Proteome of male mouse kidney tubules after ex vivo perifusion with an AA/H2O2 final treatment (1 to 549 of 6591)

Kidney tubule fragments were released from male mouse kidneys by collagenase digestion of thin slices and kept in perifusion chambers with flowing buffer, a platform for following living kidney metabolism over time. The final treatment in this condition is coded AA followed by hydrogen peroxide, an oxidant that imposes oxidative stress. Proteins were extracted from the tissue afterwards.

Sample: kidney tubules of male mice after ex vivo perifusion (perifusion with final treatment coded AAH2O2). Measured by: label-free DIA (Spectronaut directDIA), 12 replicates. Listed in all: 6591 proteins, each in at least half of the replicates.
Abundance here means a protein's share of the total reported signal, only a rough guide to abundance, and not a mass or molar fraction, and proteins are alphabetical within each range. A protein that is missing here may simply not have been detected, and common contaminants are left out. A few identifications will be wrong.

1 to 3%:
Acsm2 [Q8K0L3]; Atp5f1b [P56480]; H2ac4/H2ac6/H2ac7/… [C0HKE1]; H3c2 [P84228]; H4c1 [P62806]; Hspd1 [P63038]; Slc25a5 [P51881].

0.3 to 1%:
Acaa2 [Q8BWT1]; Acadm [P45952]; Acat1 [Q8QZT1]; Aco2 [Q99KI0]; Acy3 [Q91XE4]; Aldh2 [P47738]; Aldh4a1 [Q8CHT0]; Aldh6a1 [Q9EQ20]; Aldob [Q91Y97]; Ass1 [P16460]; Atp1a1 [Q8VDN2]; Atp5f1a [Q03265]; Atp5f1d [Q9D3D9]; Atp5f1e [P56382]; Atp6v1a [P50516]; Ca2 [P00920]; Cat [P24270]; Cox4i1 [P19783]; Cox6b1 [P56391]; Cox6c [Q9CPQ1]; Cyp4b1 [Q64462]; Etfb [Q9DCW4]; Gapdh [P16858].
Got2 [P05202]; H1-4 [P43274]; Hadh [Q61425]; Hspe1 [Q64433]; Idh2 [P54071]; Idh3a [Q9D6R2]; Ivd [Q9JHI5]; Keg1 [Q9DCY0]; Ldhd [Q7TNG8]; Lrp2 [A2ARV4]; Mdh2 [P08249]; Mtco2 [P00405]; Ndufa4 [Q62425]; Nherf1 [P70441]; Ogdh [Q60597]; Oxct1 [Q9D0K2]; Pc [Q05920]; Sfxn1 [Q99JR1]; Slc27a2 [O35488]; Sod1 [P08228]; Tufm [Q8BFR5]; Uqcrc2 [Q9DB77].

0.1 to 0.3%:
Aass [Q99K67]; Abcd3 [P55096]; Acadl [P51174]; Acads [Q07417]; Acsl1 [P41216]; Acsm3 [Q3UNX5]; Actb [P60710]; Ak2 [Q9WTP6].
Ak4 [Q9WUR9]; Akr1a1 [Q9JII6]; Akr1c21 [Q91WR5]; Aldh9a1 [Q9JLJ2]; Aldoa [P05064]; Amacr [O09174]; Asl [Q91YI0]; Atp1a3 [Q6PIC6].
Atp2a2 [O55143]; Atp5f1c [Q91VR2]; Atp5if1 [O35143]; Atp5me [Q06185]; Atp5pb [Q9CQQ7]; Atp5pd [Q9DCX2]; Atp5po [Q9DB20]; Atp6v1e1 [P50518].
Bsg [P18572]; Canx [P35564]; Ces1c [P23953]; Ces1d [Q8VCT4]; Ces1f [Q91WU0]; Chdh [Q8BJ64]; Cltrn [Q9ESG4]; Coq9 [Q8K1Z0].
Cox5b [P19536]; Cox7a2 [P48771]; Cox7c [P17665]; Cpt1a [P97742]; Cyb5a [P56395]; Cyc1 [Q9D0M3]; Cycs [P62897]; Dbt [P53395].
Dhrs4 [Q99LB2]; Dlat [Q8BMF4]; Dld [O08749]; Dlst [Q9D2G2]; Echdc2 [Q3TLP5]; Echs1 [Q8BH95]; Eef1a1 [P10126]; Eef2 [P58252].
Eif5a [P63242]; Etfa [Q99LC5]; Ezr [P26040]; Fh [P97807]; Fxyd2 [Q04646]; Gatd3 [Q9D172]; Glud1 [P26443]; Glyat [Q91XE0].
Gm2a [Q60648]; Gpx1 [P11352]; Grhpr [Q91Z53]; H1-0 [P10922]; H1-3 [P43277]; H2bc7/H2bc9/H2bc4/… [P10853]; Hadha [Q8BMS1]; Hadhb [Q99JY0].
Hibadh [Q99L13]; Hsd17b10 [O08756]; Hsd17b4 [P51660]; Hspa5 [P20029]; Hspa9 [P38647]; Hspg2 [Q05793]; Idh1 [O88844]; Idh3g [P70404].
Immt [Q8CAQ8]; Kdm5a [Q3UXZ9]; Lactb2 [Q99KR3]; Ldha [P06151]; Ldhb [P16125]; Mdh1 [P14152]; Mpc1 [P63030]; Mtarc2 [Q922Q1].
Ndrg1 [Q62433]; Ndufa12 [Q7TMF3]; Ndufa13 [Q9ERS2]; Ndufa7 [Q9Z1P6]; Ndufb11 [O09111]; Ndufb2 [Q9CPU2]; Ndufb3 [Q9CQZ6]; Ndufs1 [Q91VD9].
Ndufv1 [Q91YT0]; Nudt19 [P11930]; Pah [P16331]; Parp4 [E9PYK3]; Pcca [Q91ZA3]; Pdhb [Q9D051]; Pdia3 [P27773]; Pdzk1 [Q9JIL4].
Pecr [Q99MZ7]; Phb1 [P67778]; Phb2 [O35129]; Pipox [Q9D826]; Pkm [P52480]; Pmpcb [Q9CXT8]; Ppia [P17742]; Prdx1 [P35700].
Prdx5 [P99029]; Rab1b [Q9D1G1]; Rdx [P26043]; Rida [P52760]; Rpl35 [Q6ZWV7]; Rpl6 [P47911]; Rps27a [P62983]; Rps4x [P62702].
Sdha [Q8K2B3]; Sdhb [Q9CQA3]; Selenbp1 [P17563]; Shmt2 [Q9CZN7]; Slc22a1 [O08966]; Slc25a10 [Q9QZD8]; Slc25a3 [Q8VEM8]; Slc4a4 [O88343].
Snx16 [Q8C080]; Sod2 [P09671]; Sord [Q64442]; Sptbn1 [Q62261]; Sucla2 [Q9Z2I9]; Suclg2 [Q9Z2I8]; Tkfc [Q8VC30]; Tmt1a [Q8C6B0].
Tpm3 [P21107]; Tuba1b [P05213]; Ugt1a7 [Q6ZQM8]; Uqcr10 [Q8R1I1]; Uqcrb [Q9D855]; Uqcrc1 [Q9CZ13]; Uqcrfs1 [Q9CR68]; Uqcrq [Q9CQ69].
Vdac1 [Q60932]; Vil1 [Q62468].

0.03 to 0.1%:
Aadat [Q9WVM8]; Abat [P61922]; Abhd11 [Q8K4F5]; Acad11 [Q80XL6]; Acad12 [D3Z7X0]; Acad8 [Q9D7B6]; Acad9 [Q8JZN5]; Acadsb [Q9DBL1].
Acadvl [P50544]; Aco1 [P28271]; Acot13 [Q9CQR4]; Acot2 [Q9QYR9]; Acot3 [Q9QYR7]; Acox1 [Q9R0H0]; Acox3 [Q9EPL9]; Acsf3 [Q3URE1].
Acss1 [Q99NB1]; Actn4 [P57780]; Adh1 [P00329]; Adh5 [P28474]; Agps [Q8C0I1]; Agxt2 [Q3UEG6]; Ahcy [P50247]; Aifm1 [Q9Z0X1].
Ak3 [Q9WTP7]; Akr1b1 [P45376]; Aldh1l1 [Q8R0Y6]; Aldh5a1 [Q8BWF0]; Aldh7a1 [Q9DBF1]; Anpep [P97449]; Ap2a2 [P17427]; Ap2m1 [P84091].
Apool [Q78IK4]; Aqp1 [Q02013]; Arf3/Arf1 [P61205]; Arf4 [P61750]; Arpc3 [Q9JM76]; Atox1 [O08997]; Atp1b1 [P14094]; Atp5mf [P56135].
Atp5mg [Q9CPQ8]; Atp5mj [P56379]; Atp5mk [Q78IK2]; Atp6v0a4 [Q920R6]; Atp6v1b1 [Q91YH6]; Atp6v1b2 [P62814]; Atp6v1c1 [Q9Z1G3]; Atp6v1d [P57746].
Atp6v1g1 [Q9CR51]; Atp6v1h [Q8BVE3]; Bcat2 [O35855]; Bckdha [P50136]; Bdh2 [Q8JZV9]; Bphl [Q8R164]; Ca12 [Q8CI85]; Ca14 [Q9WVT6].
Calm1/Calm2/Calm3 [P0DP26]; Calr [P14211]; Cand1 [Q6ZQ38]; Casp7 [P97864]; Cbr1 [P48758]; Cbr4 [Q91VT4]; Cbx6 [Q9DBY5]; Cd36 [Q08857].
Cdh16 [O88338]; Chchd3 [Q9CRB9]; Cisd1 [Q91WS0]; Ckmt1 [P30275]; Clic1 [Q9Z1Q5]; Clic4 [Q9QYB1]; Clta [O08585]; Cltb [Q6IRU5].
Cltc [Q68FD5]; Cndp2 [Q9D1A2]; Coasy [Q9DBL7]; Col4a2 [P08122]; Col6a1 [Q04857]; Cotl1 [Q9CQI6]; Cryl1 [Q99KP3]; Cryz [P47199].
Cryzl2 [Q3UNZ8]; Cs [Q9CZU6]; Ctsd [P18242]; Ctsz [Q9WUU7]; Cubn [Q9JLB4]; Cyb5b [Q9CQX2]; Cyb5r3 [Q9DCN2]; Cyp2e1 [Q05421].
Cyp2j5 [O54749]; Dab2 [P98078]; Dao [P18894]; Dcxr [Q91X52]; Ddah1 [Q9CWS0]; Decr1 [Q9CQ62]; Dglucy [Q8BH86]; Ech1 [O35459].
Ehhadh [Q9DBM2]; Eno1 [P17182]; Enpep [P16406]; Ephx2 [P34914]; Esd [Q9R0P3]; Etfdh [Q921G7]; Exoc7 [O35250]; Fabp3 [P11404].
Fah [P35505]; Fahd1 [Q8R0F8]; Fahd2a [Q3TC72]; Fam151a [Q8QZW3]; Fbp1 [Q9QXD6]; Fdx1 [P46656]; Flnb [Q80X90]; Fmnl2 [A2APV2].
Gabarapl2 [P60521]; Ganab [Q8BHN3]; Gatm [Q9D964]; Gcdh [Q60759]; Ggt1 [Q60928]; Gk [Q64516]; Gldc [Q91W43]; Gls [D3Z7P3].
Gnb2 [P62880]; Gng12 [Q9DAS9]; Got1 [P05201]; Gpd1 [P13707]; Gpd1l [Q3ULJ0]; Gpi [P06745]; Gpx3 [P46412]; Grpel1 [Q99LP6].
Gsn [P13020]; Gsta13 [Q6P8Q0]; Gsta2 [P10648]; Gsta3 [P30115]; Gsta5 [E9Q6L7]; Gstm2 [P15626]; Gstz1 [Q9WVL0]; H1-2 [P15864].
Hagh [Q99KB8]; Heatr1 [G3X9B1]; Hgd [O09173]; Hibch [Q8QZS1]; Hint1 [P70349]; Hk1 [P17710]; Hmgcl [P38060]; Hnrnpa0 [Q9CX86].
Hnrnpa2b1 [O88569]; Hnrnpu [Q8VEK3]; Hoga1 [Q9DCU9]; Hsd17b11 [Q9EQ06]; Hsd17b8 [P50171]; Hsdl2 [Q2TPA8]; Hsp90aa1 [P07901]; Hsp90ab1 [P11499].
Hspa8 [P63017]; Hyou1 [Q9JKR6]; Iars2 [Q8BIJ6]; Idh3b [Q91VA7]; Inmt [P40936]; Itga6 [Q61739]; Itgb1 [P09055]; Kmo [Q91WN4].
Kynu [Q9CXF0]; Lama5 [Q61001]; Lamb2 [Q61292]; Lamc1 [P02468]; Lamp2 [P17047]; Lap3 [Q9CPY7]; Lasp1 [Q61792]; Lmna [P48678].
Lmnb1 [P14733]; Lrpap1 [P55302]; Lrpprc [Q6PB66]; Lypla1 [P97823]; Lyz2 [P08905]; Macroh2a1 [Q9QZQ8]; Mapt [P10637]; Mccc1 [Q99MR8].
Mccc2 [Q3ULD5]; Me1 [P06801]; Mettl26 [Q9DCS2]; Miox [Q9QXN5]; Mpc2 [Q9D023]; Msra [Q9D6Y7]; Mtch2 [Q791V5]; Mthfd1 [Q922D8].
Mup1 [P11588]; Myh10 [Q61879]; Myh9 [Q8VDD5]; Myl6 [Q60605]; Myo6 [Q64331]; Nat8f7 [E0CYR6]; Ndufa10 [Q99LC3]; Ndufa2 [Q9CQ75].
Ndufa3 [Q9CQ91]; Ndufa6 [Q9CQZ5]; Ndufa9 [Q9DC69]; Ndufb10 [Q9DCS9]; Ndufb4 [Q9CQC7]; Ndufb5 [Q9CQH3]; Ndufb8 [Q9D6J5]; Ndufc2 [Q9CQ54].
Ndufs3 [Q9DCT2]; Ndufs4 [Q9CXZ1]; Ndufs5 [Q99LY9]; Ndufs6 [P52503]; Ndufs7 [Q9DC70]; Ndufs8 [Q8K3J1]; Ndufv3 [Q8BK30]; Nme2 [Q01768].
Nnt [Q61941]; Npm1 [Q61937]; Nucb1 [Q02819]; Oat [P29758]; Opa1 [P58281]; P4hb [P09103]; Park7 [Q99LX0]; Pcbd1 [P61458].
Pccb [Q99MN9]; Pck1 [Q9Z2V4]; Pdha1 [P35486]; Pdhx [Q8BKZ9]; Pdia6 [Q922R8]; Pdzk1ip1 [Q9CQH0]; Pgam1 [Q9DBJ1]; Pgk1 [P09411].
Pgrmc1 [O55022]; Picalm [Q7M6Y3]; Pls3 [Q99K51]; Por [P37040]; Ppa2 [Q91VM9]; Ppib [P24369]; Prdx2 [Q61171]; Prdx6 [O08709].
Prkcsh [O08795]; Prodh [Q9WU79]; Psap [Q61207]; Psmd4 [O35226]; Ptbp3 [Q8BHD7]; Pter [Q60866]; Q91V76 (Ester hydrolase C11orf54 homolog); Qdpr [Q8BVI4].
Rab11b [P46638]; Rab5b [P61021]; Rab5c [P35278]; Rab7a [P51150]; Rab8a [P55258]; Rabl3 [Q9D4V7]; Rac1 [P63001]; Ran [P62827].
Rap1a [P62835]; Rhoa [Q9QUI0]; Rpl10 [Q6ZWV3]; Rpl10a [P53026]; Rpl13 [P47963]; Rpl15 [Q9CZM2]; Rpl17 [Q9CPR4]; Rpl18 [P35980].
Rpl19 [P84099]; Rpl22 [P67984]; Rpl23 [P62830]; Rpl27a [P14115]; Rpl28 [P41105]; Rpl3 [P27659]; Rpl31 [P62900]; Rpl35a [O55142].
Rpl4 [Q9D8E6]; Rpl7 [P14148]; Rpl7a [P12970]; Rpl8 [P62918]; Rplp2 [P99027]; Rpn1 [Q91YQ5]; Rps11 [P62281]; Rps14 [P62264].
Rps15a [P62245]; Rps16 [P14131]; Rps18 [P62270]; Rps19 [Q9CZX8]; Rps20 [P60867]; Rps25 [P62852]; Rps3 [P62908]; Rps3a [P97351].
Rps6 [P62754]; Rps7 [P62082]; Rps8 [P62242]; Rps9 [Q6ZWN5]; Rpsa [P14206]; S100g [P97816]; Samm50 [Q8BGH2]; Sardh [Q99LB7].
Scp2 [P32020]; Sdr39u1 [Q5M8N4]; Sec61b [Q9CQS8]; Slc22a2 [O70577]; Slc22a8 [O88909]; Slc25a1 [Q8JZU2]; Slc25a11 [Q9CR62]; Slc25a12 [Q8BH59].
Slc25a13 [Q9QXX4]; Slc25a15 [Q9WVD5]; Slc25a20 [Q9Z2Z6]; Slc25a21 [Q8BZ09]; Slc25a4 [P48962]; Slc34a1 [Q60825]; Slc3a2 [P10852]; Slc47a1 [Q8K0H1].
Slc5a2 [Q923I7]; Slc6a19 [Q9D687]; Spr [Q64105]; Sptan1 [P16546]; Sqor [Q9R112]; Sri [Q6P069]; Srsf3 [P84104]; Suclg1 [Q9WUM5].
Sugct [Q7TNE1]; Sult1d1 [Q3UZZ6]; Susd2 [Q9DBX3]; Tagln2 [Q9WVA4]; Taldo1 [Q93092]; Tecr [Q9CY27]; Tfam [P40630]; Tgm2 [P21981].
Timm44 [O35857]; Timm9 [Q9WV98]; Tinag [Q9WUR0]; Tkt [P40142]; Tns1 [E9Q0S6]; Tnxb [A0A5F8MPH8]; Tpi1 [P17751]; Tpm3-rs7 [D3Z2H9].
Tpp1 [O89023]; Trap1 [Q9CQN1]; Tst [P52196]; Tuba4a [P68368]; Tubb4b [P68372]; Tubb5 [P99024]; Txn [P10639]; Ugt1a2 [P70691].
Ugt3a2 [Q8JZZ0]; Uqcrh [P99028]; Vcl [Q64727]; Vcp [Q01853]; Vdac2 [Q60930]; Vim [P20152]; Vwa8 [Q8CC88]; Wdr1 [O88342].
Ywhab [Q9CQV8]; Ywhae [P62259]; Ywhaq [P68254]; Ywhaz [P63101].

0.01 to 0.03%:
Abcg2 [Q7TMS5]; Abhd14b [Q8VCR7]; Atad3a [Q925I1]; Cct3 [P80318]; Pdcd11 [Q6NS46]; Prdx3 [P20108]; Rtn3 [Q9ES97]; Sfpq [Q8VIJ6].
Slc25a42 [Q8R0Y8]; Timm8b [P62077]; Tomm70 [Q9CZW5].

Mitochondrial energy metabolism dominates the most abundant proteins, together with proximal tubule markers including megalin (Lrp2), Acsm2, Slc27a2, Keg1, Cyp4b1 and aldolase B. The Na+/K+-ATPase alpha-1 subunit, which drives tubular reabsorption, is also prominent.